== SLC12A7 – Solute carrier family 12 member 7 in Chlorocebus sabaeus [A0A0D9RXU1] ==

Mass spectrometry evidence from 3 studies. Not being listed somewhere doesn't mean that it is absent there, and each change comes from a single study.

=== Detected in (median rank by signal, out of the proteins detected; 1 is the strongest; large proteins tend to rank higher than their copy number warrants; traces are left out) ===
  COS-7 cells — no. 2900 of 7900 (1 study)
  Vero E6 cells (Chlorocebus sabaeus with Severe acute respiratory syndrome coronavirus 2) — no. 2700 of 5300 (2 studies, 1600 to 3800)
  Vero E6 cells — no. 3800 of 6100 (1 study)